Title: Paraoxonase 2 (PON2) in Chlorocebus sabaeus

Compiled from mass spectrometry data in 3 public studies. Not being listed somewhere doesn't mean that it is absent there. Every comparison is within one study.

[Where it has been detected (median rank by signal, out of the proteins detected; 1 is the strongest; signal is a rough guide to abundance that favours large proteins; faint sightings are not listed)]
  Vero E6 cells (Chlorocebus sabaeus with Severe acute respiratory syndrome coronavirus 2); no. 1400 of 5300 (2 studies, 1200 to 1700)
  Vero E6 cells; no. 1700 of 6100 (1 study)
  COS-7 cells; no. 2400 of 7900 (1 study)